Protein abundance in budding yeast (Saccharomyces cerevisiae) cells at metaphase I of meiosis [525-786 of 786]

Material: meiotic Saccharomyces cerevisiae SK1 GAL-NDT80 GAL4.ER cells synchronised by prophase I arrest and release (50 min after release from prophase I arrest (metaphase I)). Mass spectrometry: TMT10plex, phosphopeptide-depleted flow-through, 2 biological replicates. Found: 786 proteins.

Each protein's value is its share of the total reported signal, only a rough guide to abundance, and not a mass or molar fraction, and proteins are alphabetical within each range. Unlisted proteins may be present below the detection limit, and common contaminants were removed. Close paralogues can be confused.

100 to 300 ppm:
ADE3 C-1-tetrahydrofolate synthase, cytoplasmic
APA1 Protein APA1
APE4 Aspartyl aminopeptidase 4
APT1 Adenine phosphoribosyltransferase 1
ARB1 ABC transporter ATP-binding protein ARB1
ARG5,6 Protein ARG5,6, mitochondrial
ARO8 Aromatic/aminoadipate aminotransferase 1
ARP3 Actin-related protein 3
ASN2/ASN1 Asparagine synthetase [glutamine-hydrolyzing] 2
ATG8 Autophagy-related protein 8
AYR1 NADPH-dependent 1-acyldihydroxyacetone phosphate reductase
BCH1 Protein BCH1
BDH1 (R,R)-butanediol dehydrogenase
CCT2 T-complex protein 1 subunit beta
CDC42 Cell division control protein 42
CLC1 Clathrin light chain
COP1 Coatomer subunit alpha
COX13 Cytochrome c oxidase subunit 13, mitochondrial
CPA2 Carbamoyl phosphate synthase arginine-specific large chain
DEF1 RNA polymerase II degradation factor 1
DHH1 ATP-dependent RNA helicase DHH1
FPR3/FPR4 Peptidyl-prolyl cis-trans isomerase
FRS1 Phenylalanine--tRNA ligase beta subunit
FUN12 Eukaryotic translation initiation factor 5B
FUR1 Uracil phosphoribosyltransferase
GAS5 1,3-beta-glucanosyltransferase GAS5
GCY1 Glycerol 2-dehydrogenase (NADP(+))
GLN4 Glutamine--tRNA ligase
GMC2 Grand meiotic recombination cluster protein 2
GOR1 Glyoxylate reductase 1
GPA2 Guanine nucleotide-binding protein alpha-2 subunit
GPP1/GPP2 Glycerol-1-phosphate phosphohydrolase 1
GSF2 Glucose-signaling factor 2
HEM2 Delta-aminolevulinic acid dehydratase
HMF1 Protein HMF1
HSH155 U2 snRNP component HSH155
HTZ1 Histone H2A.Z
ILV2 Acetolactate synthase catalytic subunit, mitochondrial
ILV6 Acetolactate synthase small subunit, mitochondrial
KES1 Oxysterol-binding protein homolog 4
MAM33 Mitochondrial acidic protein MAM33
MGM101 Mitochondrial genome maintenance protein MGM101
MIA40 Mitochondrial intermembrane space import and assembly protein 40
NAP1 Nucleosome assembly protein
NOP1 rRNA 2'-O-methyltransferase fibrillarin
NOP56 Nucleolar protein 56
NOP58 Nucleolar protein 58
NSP1 Nucleoporin NSP1
PCS60 Oxalate--CoA ligase
PDS5 Sister chromatid cohesion protein PDS5
PDX3 Pyridoxamine 5'-phosphate oxidase
PEX11 Peroxisomal membrane protein PMP27
PFY1 Profilin
PHB1 Prohibitin-1
PRC1 Carboxypeptidase Y
PRE2 Proteasome subunit beta type-5
PUT2 Delta-1-pyrroline-5-carboxylate dehydrogenase, mitochondrial
QCR10 Cytochrome b-c1 complex subunit 10, mitochondrial
QRI1 UDP-N-acetylglucosamine pyrophosphorylase
RIB4 6,7-dimethyl-8-ribityllumazine synthase
RNP1 Ribonucleoprotein 1
RPG1 Eukaryotic translation initiation factor 3 subunit A
RPN11 Ubiquitin carboxyl-terminal hydrolase RPN11
RPN12 26S proteasome regulatory subunit RPN12
SEC23 Protein transport protein SEC23
SER1 Phosphoserine aminotransferase
SMC1 Structural maintenance of chromosomes protein 1
SPE3 Spermidine synthase SPE3
SPR28 Sporulation-regulated protein 28
SPR3 Sporulation-regulated protein 3
SSE2 Heat shock protein homolog SSE2
STE24 CAAX prenyl protease 1
SUP35 Eukaryotic peptide chain release factor GTP-binding subunit
THR1 Homoserine kinase
TIF11 Eukaryotic translation initiation factor 1A
TIF5 Eukaryotic translation initiation factor 5
TRP5 Tryptophan synthase
TRX1 Thioredoxin-1
TRX3 Thioredoxin-3, mitochondrial
TYS1 Tyrosine--tRNA ligase, cytoplasmic
UBC1 Ubiquitin-conjugating enzyme E2 1
UBC13 Ubiquitin-conjugating enzyme E2 13
URA5 Orotate phosphoribosyltransferase 1
VMA13 V-type proton ATPase subunit H
VMA5 V-type proton ATPase subunit C
YBR085C-A Uncharacterized protein YBR085C-A
YDR341C Arginine--tRNA ligase, cytoplasmic
YET3 Endoplasmic reticulum transmembrane protein 3
YHB1 Flavohemoprotein
YIP3 Prenylated Rab acceptor 1
YKR018C IML2-like protein YKR018C
YMR090W UPF0659 protein YMR090W
YMR099C Glucose-6-phosphate 1-epimerase
YMR196W Uncharacterized protein YMR196W
YNL195C Uncharacterized protein YNL195C
YNR021W UPF0674 endoplasmic reticulum membrane protein YNR021W
YPR127W Putative pyridoxal reductase
YPT7 Ypt/Rab-type GTPase YPT7
YTA12/AFG3 Mitochondrial inner membrane m-AAA protease component YTA12
ZTA1 Probable quinone oxidoreductase

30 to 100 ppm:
ACS2 Acetyl-coenzyme A synthetase 2
ADE4 Amidophosphoribosyltransferase
AHA1 Hsp90 co-chaperone AHA1
AIM17 Probable oxidoreductase AIM17
ALD2/ALD3 Aldehyde dehydrogenase [NAD(P)+] 1
ARC35 Actin-related protein 2/3 complex subunit 2
ARC40 Actin-related protein 2/3 complex subunit 1
ARF2 ADP-ribosylation factor 2
ARG8 Acetylornithine aminotransferase, mitochondrial
ARO3 Phospho-2-dehydro-3-deoxyheptonate aldolase, phenylalanine-inhibited
ARO9 Aromatic amino acid aminotransferase 2
ARP2 Actin-related protein 2
ATX1 Copper chaperone ATX1
BNA4 Kynurenine 3-monooxygenase
CBR1 NADH-cytochrome b5 reductase 1
CCT7 T-complex protein 1 subunit eta
CCT8 T-complex protein 1 subunit theta
CDC28/PHO85 Cyclin-dependent kinase 1
CDC37 Hsp90 co-chaperone Cdc37
CIR1 Probable electron transfer flavoprotein subunit beta
CRN1 Coronin-like protein
CUB1 Cu(2+) suppressing and bleomycin sensitive protein 1
DBP5 ATP-dependent RNA helicase DBP5
DDI1 DNA damage-inducible protein 1
DDR48 Stress protein DDR48
DNM1 Dynamin-related protein DNM1
DON1 Donuts protein 1
DOT5 Peroxiredoxin DOT5
DST1 Transcription elongation factor S-II
ECM5 Protein ECM5
ERG26 Sterol-4-alpha-carboxylate 3-dehydrogenase ERG26, decarboxylating
FKS3 1,3-beta-glucan synthase component FKS3
FRA1 Putative Xaa-Pro aminopeptidase FRA1
FRD1 Fumarate reductase 1
GDB1 Glycogen debranching enzyme
GDI1 Rab GDP-dissociation inhibitor
GGA1 ADP-ribosylation factor-binding protein GGA1
GLC7 Serine/threonine-protein phosphatase PP1-2
GLG2 Glycogenin-2
GLO1 Glyoxalase I
GRX3 Monothiol glutaredoxin-3
HIS7 Imidazole glycerol phosphate synthase hisHF
HMO1 High mobility group protein 1
HRI1 Protein HRI1
HSP78 Heat shock protein 78, mitochondrial
HTS1 Histidine--tRNA ligase, mitochondrial
IRC7 Putative cystathionine beta-lyase
LAP2 Leucine aminopeptidase 2
LDO16 Lipid droplet organization protein LDO16
LDO45 Lipid droplet organization protein LDO45
LYS21/LYS20 Homocitrate synthase, mitochondrial
MCK1 Protein kinase MCK1
MDG1 Signal transduction protein MDG1
MDY2 Ubiquitin-like protein MDY2
MEK1 Meiosis-specific serine/threonine-protein kinase MEK1
MES1 Methionine--tRNA ligase, cytoplasmic
MIP6 RNA-binding protein MIP6
MKT1 Post-transcriptional regulator MKT1
MMS2 Ubiquitin-conjugating enzyme variant MMS2
MTC1 Maintenance of telomere capping protein 1
MXR1 Peptide methionine sulfoxide reductase
NDE2 External NADH-ubiquinone oxidoreductase 2, mitochondrial
NPC2 Phosphatidylglycerol/phosphatidylinositol transfer protein
OSH7/OSH6 Oxysterol-binding protein homolog 7
PES4 Protein PES4
PHO89 Phosphate permease PHO89
PPZ1/PPZ2 Serine/threonine-protein phosphatase PP-Z1
PRD1 Saccharolysin
PRE3 Proteasome subunit beta type-1
PRE4 Proteasome subunit beta type-7
PRO2 Gamma-glutamyl phosphate reductase
PRT1 Eukaryotic translation initiation factor 3 subunit B
RAD23 UV excision repair protein RAD23
RAS2 Ras-like protein 2
RBL2 Tubulin-specific chaperone A
RNA1 Ran GTPase-activating protein 1
RPL9A Large ribosomal subunit protein uL6A
RPN8 26S proteasome regulatory subunit RPN8
RPT1 26S proteasome regulatory subunit 7 homolog
RPT2 26S proteasome regulatory subunit 4 homolog
RRP12 Ribosomal RNA-processing protein 12
RVB1 RuvB-like protein 1
RVB2 RuvB-like protein 2
SEC17 Alpha-soluble NSF attachment protein
SEC21 Coatomer subunit gamma
SEC24 Protein transport protein SEC24
SEC26 Coatomer subunit beta
SEC61 Protein transport protein SEC61
SHE10 Outer spore wall assembly protein SHE10
SIT4 Serine/threonine-protein phosphatase PP1-1
SKP1 Suppressor of kinetochore protein 1
SOL2 6-phosphogluconolactonase-like protein 2
SPS22 Sporulation-specific protein 22
SPS4 Sporulation-specific protein 4
SRV2 Adenylyl cyclase-associated protein
SSD1 Protein SSD1
SSO1 Protein SSO1
STO1 Nuclear cap-binding protein complex subunit 1
SUI1 Eukaryotic translation initiation factor eIF-1
SUI3 Eukaryotic translation initiation factor 2 subunit beta
SUP45 Eukaryotic peptide chain release factor subunit 1
TIF34 Eukaryotic translation initiation factor 3 subunit I
TIM13 Mitochondrial import inner membrane translocase subunit TIM13
TIM44 Mitochondrial import inner membrane translocase subunit TIM44
TIM8 Mitochondrial import inner membrane translocase subunit TIM8
TMA20 Translation machinery-associated protein 20
TOM22 Mitochondrial import receptor subunit TOM22
TOM5 Mitochondrial import receptor subunit TOM5
TPD3 Protein phosphatase PP2A regulatory subunit A
TPS1 Alpha,alpha-trehalose-phosphate synthase [UDP-forming] 56 kDa subunit
VAS1 Valine--tRNA ligase, mitochondrial
VMA6 V-type proton ATPase subunit d
VTC3 Vacuolar transporter chaperone 3 complex subunit 3
WBP1 Dolichyl-diphosphooligosaccharide--protein glycosyltransferase subunit WBP1
XRS2 DNA repair protein XRS2
YGR054W Eukaryotic translation initiation factor 2A
YHR020W Putative proline--tRNA ligase YHR020W
YKT6 Synaptobrevin homolog YKT6
YNL194C Uncharacterized plasma membrane protein YNL194C
YOL153C Putative carboxypeptidase YOL153C
YSW1 Spore-specific protein YSW1
YUH1 Ubiquitin carboxyl-terminal hydrolase YUH1

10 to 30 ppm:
ARO2 Chorismate synthase ARO2
CAP2 F-actin-capping protein subunit beta
CBF5 H/ACA ribonucleoprotein complex subunit CBF5
DBP1 ATP-dependent RNA helicase DBP1
ERG12 Mevalonate kinase
FAA2 Long-chain-fatty-acid--CoA ligase 2
FRS2 Phenylalanine--tRNA ligase alpha subunit
GAS4 1,3-beta-glucanosyltransferase GAS4
GPD2 Glycerol-3-phosphate dehydrogenase [NAD(+)] 2, mitochondrial
GRX5 Monothiol glutaredoxin-5, mitochondrial
LSM4 LSM complex subunit LSM4
MEF1 Elongation factor G, mitochondrial
MRP4 Small ribosomal subunit protein uS2m
MRPL35 Large ribosomal subunit protein mL38
MYO2 Myosin-2
NQM1 Transaldolase NQM1
OSM1 Fumarate reductase 2
PDR11 ATP-dependent permease PDR11
PDX1 Pyruvate dehydrogenase complex protein X component, mitochondrial
PMT1 Dolichyl-phosphate-mannose--protein mannosyltransferase 1
PST1 Cell wall mannoprotein PST1
SAC1 Phosphatidylinositol-3-phosphatase SAC1
SAM4/YMR321C Homocysteine S-methyltransferase 2
SEC63 Protein translocation protein SEC63
SER3/SER33 D-3-phosphoglycerate dehydrogenase 1
SNU13 13 kDa ribonucleoprotein-associated protein
SNZ1/SNZ2/SNZ3 Pyridoxal 5'-phosphate synthase subunit SNZ1
SOL1 6-phosphogluconolactonase-like protein 1
TIF35 Eukaryotic translation initiation factor 3 subunit G
TIM50 Mitochondrial import inner membrane translocase subunit TIM50
TRP3 Multifunctional tryptophan biosynthesis protein
YBL036C Pyridoxal phosphate homeostasis protein
YBT1/VMR1 ATP-dependent bile acid permease
YET1 Endoplasmic reticulum transmembrane protein 1
YKL033W-A Probable pseudouridine-5'-phosphatase YKL033W-A
YMR315W Uncharacterized protein YMR315W
ZPR1 Zinc finger chaperone ZPR1

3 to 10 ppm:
CCT6 T-complex protein 1 subunit zeta
SNX4 Sorting nexin-4
SSH1 Sec sixty-one protein homolog